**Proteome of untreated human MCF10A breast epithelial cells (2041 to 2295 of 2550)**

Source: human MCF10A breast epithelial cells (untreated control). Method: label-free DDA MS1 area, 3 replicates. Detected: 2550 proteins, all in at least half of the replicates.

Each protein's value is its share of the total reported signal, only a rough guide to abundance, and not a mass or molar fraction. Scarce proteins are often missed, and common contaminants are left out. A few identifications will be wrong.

| Rank | Gene | Protein | Abundance (ppm) |
| --- | --- | --- | --- |
| 2041 | SCPEP1 | Retinoid-inducible serine carboxypeptidase | 40 |
| 2042 | FAHD1 | Oxaloacetate tautomerase FAHD1, mitochondrial | 40 |
| 2043 | PRPF3 | U4/U6 small nuclear ribonucleoprotein Prp3 | 40 |
| 2044 | CA12 | Carbonic anhydrase 12 | 40 |
| 2045 | MRPL14 | Large ribosomal subunit protein uL14m | 40 |
| 2046 | ACACA | Acetyl-CoA carboxylase 1 | 40 |
| 2047 | SCAMP1 | Secretory carrier-associated membrane protein 1 | 40 |
| 2048 | RALB | Ras-related protein Ral-B | 40 |
| 2049 | EMC7 | Endoplasmic reticulum membrane protein complex subunit 7 | 39 |
| 2050 | PRPSAP2 | Phosphoribosyl pyrophosphate synthase-associated protein 2 | 39 |
| 2051 | NRBP1 | Nuclear receptor-binding protein | 39 |
| 2052 | PPP6R3 | Serine/threonine-protein phosphatase 6 regulatory subunit 3 | 39 |
| 2053 | MTA2 | Metastasis-associated protein MTA2 | 39 |
| 2054 | EIF2B1 | Translation initiation factor eIF2B subunit alpha | 39 |
| 2055 | DDX54 | ATP-dependent RNA helicase DDX54 | 39 |
| 2056 | SLC25A4 | ADP/ATP translocase 1 | 39 |
| 2057 | PTGES2 | Prostaglandin E synthase 2 | 39 |
| 2058 | CDK5 | Cyclin-dependent kinase 5 | 39 |
| 2059 | ABCC1 | Multidrug resistance-associated protein 1 | 39 |
| 2060 | BCKDHA | 2-oxoisovalerate dehydrogenase subunit alpha, mitochondrial | 39 |
| 2061 | POLR1G | DNA-directed RNA polymerase I subunit RPA34 | 39 |
| 2062 | SLC25A15 | Mitochondrial ornithine transporter 1 | 39 |
| 2063 | ATL2 | Atlastin-2 | 38 |
| 2064 | UFL1 | E3 UFM1-protein ligase 1 | 38 |
| 2065 | USP8 | Ubiquitin carboxyl-terminal hydrolase 8 | 38 |
| 2066 | DRG1 | Developmentally-regulated GTP-binding protein 1 | 38 |
| 2067 | TMX2 | Thioredoxin-related transmembrane protein 2 | 38 |
| 2068 | ME1 | NADP-dependent malic enzyme | 38 |
| 2069 | GNG5 | Guanine nucleotide-binding protein G(I)/G(S)/G(O) subunit gamma-5 | 38 |
| 2070 | CHMP1A | Charged multivesicular body protein 1a | 38 |
| 2071 | STXBP3 | Syntaxin-binding protein 3 | 38 |
| 2072 | PTK2B | Protein-tyrosine kinase 2-beta | 38 |
| 2073 | TTN | Titin | 38 |
| 2074 | NIFK | MKI67 FHA domain-interacting nucleolar phosphoprotein | 38 |
| 2075 | COPS3 | COP9 signalosome complex subunit 3 | 38 |
| 2076 | NPEPL1 | Probable aminopeptidase NPEPL1 | 38 |
| 2077 | DCTD | Deoxycytidylate deaminase | 37 |
| 2078 | CNPY3 | Protein canopy homolog 3 | 37 |
| 2079 | CUL1 | Cullin-1 | 37 |
| 2080 | CEBPZ | CCAAT/enhancer-binding protein zeta | 37 |
| 2081 | LAMTOR3 | Ragulator complex protein LAMTOR3 | 37 |
| 2082 | DSC2 | Desmocollin-2 | 37 |
| 2083 | HDAC1 | Histone deacetylase 1 | 37 |
| 2084 | NUP37 | Nucleoporin Nup37 | 37 |
| 2085 | KRR1 | KRR1 small subunit processome component homolog | 37 |
| 2086 | FAM98B | Protein FAM98B | 37 |
| 2087 | ATP6V0D1 | V-type proton ATPase subunit d 1 | 37 |
| 2088 | RPL7L1 | Ribosomal protein uL30-like | 37 |
| 2089 | EML3 | Echinoderm microtubule-associated protein-like 3 | 37 |
| 2090 | PPIG | Peptidyl-prolyl cis-trans isomerase G | 37 |
| 2091 | NCBP2 | Nuclear cap-binding protein subunit 2 | 37 |
| 2092 | CHERP | Calcium homeostasis endoplasmic reticulum protein | 37 |
| 2093 | PPP2CA | Serine/threonine-protein phosphatase 2A catalytic subunit alpha isoform | 37 |
| 2094 | ABCC3 | ATP-binding cassette sub-family C member 3 | 37 |
| 2095 | RAB13 | Ras-related protein Rab-13 | 36 |
| 2096 | NHLRC2 | NHL repeat-containing protein 2 | 36 |
| 2097 | PPM1F | Protein phosphatase 1F | 36 |
| 2098 | USP9X | Ubiquitin carboxyl-terminal hydrolase 9X | 36 |
| 2099 | DCUN1D1 | DCN1-like protein 1 | 36 |
| 2100 | ATP2B1 | Plasma membrane calcium-transporting ATPase 1 | 36 |
| 2101 | RNF114 | E3 ubiquitin-protein ligase RNF114 | 36 |
| 2102 | FKBP15 | FK506-binding protein 15 | 36 |
| 2103 | RPS6KB1 | Ribosomal protein S6 kinase beta-1 | 36 |
| 2104 | PYCR3 | Pyrroline-5-carboxylate reductase 3 | 36 |
| 2105 | PTPN6 | Tyrosine-protein phosphatase non-receptor type 6 | 36 |
| 2106 | ZPR1 | Zinc finger protein ZPR1 | 36 |
| 2107 | COPG2 | Coatomer subunit gamma-2 | 35 |
| 2108 | UTP4 | U3 small nucleolar RNA-associated protein 4 homolog | 35 |
| 2109 | ZNF207 | BUB3-interacting and GLEBS motif-containing protein ZNF207 | 35 |
| 2110 | DAD1 | Dolichyl-diphosphooligosaccharide--protein glycosyltransferase subunit DAD1 | 35 |
| 2111 | EXOSC6 | Exosome complex component MTR3 | 35 |
| 2112 | NUP205 | Nuclear pore complex protein Nup205 | 35 |
| 2113 | GNAQ | Guanine nucleotide-binding protein G(q) subunit alpha | 35 |
| 2114 | MRPL27 | Large ribosomal subunit protein bL27m | 35 |
| 2115 | SH3GLB2 | Endophilin-B2 | 35 |
| 2116 | MRPL55 | Large ribosomal subunit protein mL55 | 35 |
| 2117 | UBA5 | Ubiquitin-like modifier-activating enzyme 5 | 35 |
| 2118 | GYG1 | Glycogenin-1 | 35 |
| 2119 | TXNRD2 | Thioredoxin reductase 2, mitochondrial | 35 |
| 2120 | CHORDC1 | Cysteine and histidine-rich domain-containing protein 1 | 35 |
| 2121 | PRKAR1A | cAMP-dependent protein kinase type I-alpha regulatory subunit | 35 |
| 2122 | DTD1 | D-aminoacyl-tRNA deacylase 1 | 35 |
| 2123 | KYAT3 | Kynurenine--oxoglutarate transaminase 3 | 35 |
| 2124 | ABLIM3 | Actin-binding LIM protein 3 | 35 |
| 2125 | SETD3 | Actin-histidine N-methyltransferase | 35 |
| 2126 | USP39 | Ubiquitin carboxyl-terminal hydrolase 39 | 34 |
| 2127 | POLDIP2 | Polymerase delta-interacting protein 2 | 34 |
| 2128 | IRF2BPL | Probable E3 ubiquitin-protein ligase IRF2BPL | 34 |
| 2129 | DDAH2 | Putative hydrolase DDAH2 | 34 |
| 2130 | CSTF1 | Cleavage stimulation factor subunit 1 | 34 |
| 2131 | ADGRG6 | Adhesion G-protein coupled receptor G6 | 34 |
| 2132 | SLC27A4 | Long-chain fatty acid transport protein 4 | 34 |
| 2133 | DHCR24 | Delta(24)-sterol reductase | 34 |
| 2134 | NCKAP1 | Nck-associated protein 1 | 34 |
| 2135 | TEX264 | Testis-expressed protein 264 | 34 |
| 2136 | NDUFB7 | NADH dehydrogenase [ubiquinone] 1 beta subcomplex subunit 7 | 34 |
| 2137 | RPRD1B | Regulation of nuclear pre-mRNA domain-containing protein 1B | 33 |
| 2138 | GNA13 | Guanine nucleotide-binding protein subunit alpha-13 | 33 |
| 2139 | XAB2 | Pre-mRNA-splicing factor SYF1 | 33 |
| 2140 | GRB2 | Growth factor receptor-bound protein 2 | 33 |
| 2141 | SDF2L1 | Stromal cell-derived factor 2-like protein 1 | 33 |
| 2142 | UBXN7 | UBX domain-containing protein 7 | 33 |
| 2143 | SMC4 | Structural maintenance of chromosomes protein 4 | 33 |
| 2144 | GEMIN5 | Gem-associated protein 5 | 33 |
| 2145 | TAPBP | Tapasin | 33 |
| 2146 | UBXN4 | UBX domain-containing protein 4 | 33 |
| 2147 | PGM3 | Phosphoacetylglucosamine mutase | 33 |
| 2148 | SLC44A2 | Choline transporter-like protein 2 | 33 |
| 2149 | RAD21 | Double-strand-break repair protein rad21 homolog | 33 |
| 2150 | TBL3 | Transducin beta-like protein 3 | 32 |
| 2151 | SUPV3L1 | ATP-dependent RNA helicase SUPV3L1, mitochondrial | 32 |
| 2152 | IK | Protein Red | 32 |
| 2153 | ABAT | 4-aminobutyrate aminotransferase, mitochondrial | 32 |
| 2154 | TM9SF1 | Transmembrane 9 superfamily member 1 | 32 |
| 2155 | MOB1B | MOB kinase activator 1B | 32 |
| 2156 | EIF2B4 | Translation initiation factor eIF2B subunit delta | 32 |
| 2157 | GPKOW | G-patch domain and KOW motifs-containing protein | 32 |
| 2158 | RAVER1 | Ribonucleoprotein PTB-binding 1 | 32 |
| 2159 | U2SURP | U2 snRNP-associated SURP motif-containing protein | 32 |
| 2160 | LAMTOR2 | Ragulator complex protein LAMTOR2 | 32 |
| 2161 | MAP1B | Microtubule-associated protein 1B | 32 |
| 2162 | AAAS | Aladin | 32 |
| 2163 | GCDH | Glutaryl-CoA dehydrogenase, mitochondrial | 32 |
| 2164 | RCOR1 | REST corepressor 1 | 32 |
| 2165 | MISP | Mitotic interactor and substrate of PLK1 | 32 |
| 2166 | ISOC1 | Isochorismatase domain-containing protein 1 | 32 |
| 2167 | CCS | Copper chaperone for superoxide dismutase | 32 |
| 2168 | TMED3 | Transmembrane emp24 domain-containing protein 3 | 32 |
| 2169 | GPHN | Gephyrin | 32 |
| 2170 | NKRF | NF-kappa-B-repressing factor | 32 |
| 2171 | COQ9 | Ubiquinone biosynthesis protein COQ9, mitochondrial | 31 |
| 2172 | NSA2 | Ribosome biogenesis protein NSA2 homolog | 31 |
| 2173 | VAMP3 | Vesicle-associated membrane protein 3 | 31 |
| 2174 | MTREX | Exosome RNA helicase MTR4 | 31 |
| 2175 | TRIR | Telomerase RNA component interacting RNase | 31 |
| 2176 | UBFD1 | Ubiquitin domain-containing protein UBFD1 | 31 |
| 2177 | DDX23 | Probable ATP-dependent RNA helicase DDX23 | 31 |
| 2178 | BLOC1S2 | Biogenesis of lysosome-related organelles complex 1 subunit 2 | 31 |
| 2179 | DDX47 | Probable ATP-dependent RNA helicase DDX47 | 31 |
| 2180 | GIGYF2 | GRB10-interacting GYF protein 2 | 31 |
| 2181 | BCAS2 | Pre-mRNA-splicing factor SPF27 | 31 |
| 2182 | THUMPD3 | tRNA (guanine(6)-N(2))-methyltransferase THUMP3 | 30 |
| 2183 | SEPTIN8 | Septin-8 | 30 |
| 2184 | SNCA | Alpha-synuclein | 30 |
| 2185 | POLR2B | DNA-directed RNA polymerase II subunit RPB2 | 30 |
| 2186 | EIF2D | Eukaryotic translation initiation factor 2D | 30 |
| 2187 | ZC3H14 | Zinc finger CCCH domain-containing protein 14 | 30 |
| 2188 | ASH2L | Set1/Ash2 histone methyltransferase complex subunit ASH2 | 30 |
| 2189 | PUS7 | Pseudouridylate synthase 7 homolog | 30 |
| 2190 | RPL22L1 | Ribosomal protein eL22-like | 30 |
| 2191 | SLC35E1 | Solute carrier family 35 member E1 | 30 |
| 2192 | MAGT1 | Dolichyl-diphosphooligosaccharide--protein glycosyltransferase subunit MAGT1 | 30 |
| 2193 | PEPD | Xaa-Pro dipeptidase | 30 |
| 2194 | MRPS30 | Large ribosomal subunit protein mL65 | 30 |
| 2195 | UBE2D3 | Ubiquitin-conjugating enzyme E2 D3 | 30 |
| 2196 | PEF1 | Peflin | 30 |
| 2197 | ITGA6 | Integrin alpha-6 | 30 |
| 2198 | NUP88 | Nuclear pore complex protein Nup88 | 30 |
| 2199 | ZNRD2 | Protein ZNRD2 | 30 |
| 2200 | L2HGDH | L-2-hydroxyglutarate dehydrogenase, mitochondrial | 30 |
| 2201 | MRPS18B | Small ribosomal subunit protein mS40 | 30 |
| 2202 | WBP11 | WW domain-binding protein 11 | 30 |
| 2203 | PCYOX1 | Prenylcysteine oxidase 1 | 29 |
| 2204 | ALAD | Delta-aminolevulinic acid dehydratase | 29 |
| 2205 | LRPAP1 | Alpha-2-macroglobulin receptor-associated protein | 29 |
| 2206 | MRPS27 | Small ribosomal subunit protein mS27 | 29 |
| 2207 | PAIP1 | Polyadenylate-binding protein-interacting protein 1 | 29 |
| 2208 | ARFGAP1 | ADP-ribosylation factor GTPase-activating protein 1 | 29 |
| 2209 | EIF4E2 | Eukaryotic translation initiation factor 4E type 2 | 29 |
| 2210 | DCAF13 | DDB1- and CUL4-associated factor 13 | 29 |
| 2211 | PCBD2 | Pterin-4-alpha-carbinolamine dehydratase 2 | 29 |
| 2212 | CD81 | CD81 antigen | 29 |
| 2213 | SAR1A | Small COPII coat GTPase SAR1A | 29 |
| 2214 | VPS4A | Vacuolar protein sorting-associated protein 4A | 29 |
| 2215 | STAM2 | Signal transducing adapter molecule 2 | 29 |
| 2216 | POGZ | Pogo transposable element with ZNF domain | 29 |
| 2217 | FIP1L1 | Pre-mRNA 3'-end-processing factor FIP1 | 29 |
| 2218 | NDUFA7 | NADH dehydrogenase [ubiquinone] 1 alpha subcomplex subunit 7 | 28 |
| 2219 | SPCS3 | Signal peptidase complex subunit 3 | 28 |
| 2220 | RAD23A | UV excision repair protein RAD23 homolog A | 28 |
| 2221 | EXOSC3 | Exosome complex component RRP40 | 28 |
| 2222 | RUSF1 | RUS family member 1 | 28 |
| 2223 | NMD3 | 60S ribosomal export protein NMD3 | 28 |
| 2224 | NUP160 | Nuclear pore complex protein Nup160 | 28 |
| 2225 | TRNT1 | CCA tRNA nucleotidyltransferase 1, mitochondrial | 28 |
| 2226 | TLN2 | Talin-2 | 28 |
| 2227 | NCBP1 | Nuclear cap-binding protein subunit 1 | 28 |
| 2228 | PWP1 | Periodic tryptophan protein 1 homolog | 28 |
| 2229 | SLC35B2 | Adenosine 3'-phospho 5'-phosphosulfate transporter 1 | 28 |
| 2230 | PTK7 | Inactive tyrosine-protein kinase 7 | 28 |
| 2231 | GRWD1 | Glutamate-rich WD repeat-containing protein 1 | 28 |
| 2232 | PREB | Guanine nucleotide-exchange factor SEC12 | 28 |
| 2233 | DDRGK1 | DDRGK domain-containing protein 1 | 28 |
| 2234 | DNAJC7 | DnaJ homolog subfamily C member 7 | 28 |
| 2235 | ACOX1 | Peroxisomal acyl-coenzyme A oxidase 1 | 28 |
| 2236 | IMP4 | U3 small nucleolar ribonucleoprotein protein IMP4 | 28 |
| 2237 | RFC4 | Replication factor C subunit 4 | 28 |
| 2238 | PGK2 | Phosphoglycerate kinase 2 | 28 |
| 2239 | FHL2 | Four and a half LIM domains protein 2 | 28 |
| 2240 | ARFIP2 | Arfaptin-2 | 28 |
| 2241 | ZNF706 | Zinc finger protein 706 | 28 |
| 2242 | NUBP1 | Cytosolic Fe-S cluster assembly factor NUBP1 | 28 |
| 2243 | PAF1 | RNA polymerase II-associated factor 1 homolog | 27 |
| 2244 | SKIC8 | Superkiller complex protein 8 | 27 |
| 2245 | RMDN3 | Regulator of microtubule dynamics protein 3 | 27 |
| 2246 | PDXDC1 | Pyridoxal-dependent decarboxylase domain-containing protein 1 | 27 |
| 2247 | ATP2A3 | Sarcoplasmic/endoplasmic reticulum calcium ATPase 3 | 27 |
| 2248 | TMX3 | Protein disulfide-isomerase TMX3 | 27 |
| 2249 | BCCIP | BRCA2 and CDKN1A-interacting protein | 27 |
| 2250 | RRP15 | RRP15-like protein | 27 |
| 2251 | FAM3C | Protein FAM3C | 27 |
| 2252 | MAPK3 | Mitogen-activated protein kinase 3 | 27 |
| 2253 | DHRS4 | Dehydrogenase/reductase SDR family member 4 | 27 |
| 2254 | PITPNA | Phosphatidylinositol transfer protein alpha isoform | 27 |
| 2255 | SLC16A3 | Monocarboxylate transporter 4 | 27 |
| 2256 | MSH6 | DNA mismatch repair protein Msh6 | 27 |
| 2257 | SRXN1 | Sulfiredoxin-1 | 27 |
| 2258 | YARS2 | Tyrosine--tRNA ligase, mitochondrial | 26 |
| 2259 | LAMTOR1 | Ragulator complex protein LAMTOR1 | 26 |
| 2260 | SARS2 | Serine--tRNA ligase, mitochondrial | 26 |
| 2261 | SHMT1 | Serine hydroxymethyltransferase, cytosolic | 26 |
| 2262 | ARF6 | ADP-ribosylation factor 6 | 26 |
| 2263 | ERMP1 | Endoplasmic reticulum metallopeptidase 1 | 26 |
| 2264 | EFL1 | Elongation factor-like GTPase 1 | 26 |
| 2265 | APOO | MICOS complex subunit MIC26 | 26 |
| 2266 | MSH2 | DNA mismatch repair protein Msh2 | 26 |
| 2267 | MTA1 | Metastasis-associated protein MTA1 | 26 |
| 2268 | TMED1 | Transmembrane emp24 domain-containing protein 1 | 26 |
| 2269 | ADPGK | ADP-dependent glucokinase | 26 |
| 2270 | ITGA2 | Integrin alpha-2 | 26 |
| 2271 | SRRM1 | Serine/arginine repetitive matrix protein 1 | 25 |
| 2272 | TSG101 | Tumor susceptibility gene 101 protein | 25 |
| 2273 | PML | Protein PML | 25 |
| 2274 | CSTF2T | Cleavage stimulation factor subunit 2 tau variant | 25 |
| 2275 | COX17 | Cytochrome c oxidase copper chaperone | 25 |
| 2276 | RBM42 | RNA-binding protein 42 | 25 |
| 2277 | GNL1 | Guanine nucleotide-binding protein-like 1 | 25 |
| 2278 | NOL6 | Nucleolar protein 6 | 25 |
| 2279 | BCS1L | Mitochondrial chaperone BCS1 | 25 |
| 2280 | OXA1L | Mitochondrial inner membrane protein OXA1L | 25 |
| 2281 | VPS13D | Intermembrane lipid transfer protein VPS13D | 25 |
| 2282 | ALDH4A1 | Delta-1-pyrroline-5-carboxylate dehydrogenase, mitochondrial | 25 |
| 2283 | MEAK7 | MTOR-associated protein MEAK7 | 25 |
| 2284 | OGT | UDP-N-acetylglucosamine--peptide N-acetylglucosaminyltransferase 110 kDa subunit | 25 |
| 2285 | CLCC1 | Chloride channel CLIC-like protein 1 | 25 |
| 2286 | PPP4C | Serine/threonine-protein phosphatase 4 catalytic subunit | 25 |
| 2287 | NRDC | Nardilysin | 25 |
| 2288 | GNA11 | Guanine nucleotide-binding protein subunit alpha-11 | 24 |
| 2289 | KDM1A | Lysine-specific histone demethylase 1A | 24 |
| 2290 | COX20 | Cytochrome c oxidase assembly protein COX20, mitochondrial | 24 |
| 2291 | GNG10 | Guanine nucleotide-binding protein G(I)/G(S)/G(O) subunit gamma-10 | 24 |
| 2292 | RTCA | RNA 3'-terminal phosphate cyclase | 24 |
| 2293 | MACF1 | Microtubule-actin cross-linking factor 1, isoforms 1/2/3/4/5 | 24 |
| 2294 | SMN1 | Survival motor neuron protein | 24 |
| 2295 | EPS15L1 | Epidermal growth factor receptor substrate 15-like 1 | 24 |